**Rattus norvegicus Tripartite motif-containing 37 (Trim37) [A0ABK0LE63]**

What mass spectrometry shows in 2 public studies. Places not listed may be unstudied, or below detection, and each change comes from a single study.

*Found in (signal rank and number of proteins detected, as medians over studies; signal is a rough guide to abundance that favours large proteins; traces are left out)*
* cultured neuronal cells — no. 400 of 6300 (1 study)
* INS-1E cells — no. 4900 of 10000 (1 study)

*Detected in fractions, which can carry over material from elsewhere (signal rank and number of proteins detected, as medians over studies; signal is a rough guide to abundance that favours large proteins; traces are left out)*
* INS-1E cells, nucleus — no. 2400 of 9300 (1 study)

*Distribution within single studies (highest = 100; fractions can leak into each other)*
* fractions of INS-1E cells: nucleus 100, cytoplasm 40, whole 29, membranes 12

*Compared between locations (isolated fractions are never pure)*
* membrane fraction vs total lysate — Rattus norvegicus INS-1E cells — 2.7-fold lower (n=3)
* nucleus vs total lysate — Rattus norvegicus INS-1E cells — 3.3-fold higher (n=3)